== Kcnc4 (Voltage-gated potassium channel KCNC4), Mus musculus ==

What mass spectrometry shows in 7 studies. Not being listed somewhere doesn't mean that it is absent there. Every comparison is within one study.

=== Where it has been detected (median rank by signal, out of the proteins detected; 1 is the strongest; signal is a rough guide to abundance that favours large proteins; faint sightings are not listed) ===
• cerebral cortex [#3100 of 6800 (2 studies)]
• hippocampus [#3800 of 6600 (2 studies, 3500 to 4100)]
• brain [#4500 of 8000 (2 studies, 3100 to 5900)]
• thalamus [#5900 of 8800 (1 study)]

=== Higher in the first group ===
• Acly shRNA knockdown vs control — mouse C3H10T1/2 cells — 2x (n=3)